XP_005672173.1 (NADH-ubiquinone oxidoreductase 75 kDa subunit, mitochondrial), Sus scrofa

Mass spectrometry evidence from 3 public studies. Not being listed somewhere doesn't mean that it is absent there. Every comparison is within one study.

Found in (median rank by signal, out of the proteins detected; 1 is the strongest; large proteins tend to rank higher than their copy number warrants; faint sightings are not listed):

heart | no. 70 of 1300 (2 studies, 60 to 80)
skeletal muscle (thigh) | no. 140 of 1700 (1 study)
skeletal muscle (upper arm) | no. 140 of 1600 (1 study)
skeletal muscle | no. 190 of 1800 (2 studies, 160 to 220)
biceps femoris muscle | no. 160 of 910 (1 study)
triceps brachii muscle | no. 180 of 950 (1 study)
muscle satellite cells | no. 1400 of 2700 (1 study)

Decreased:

skeletal muscle of domestic pigs | DMD exon 52 deletion vs wild type, younger than 1 week | 1.8× (n=4)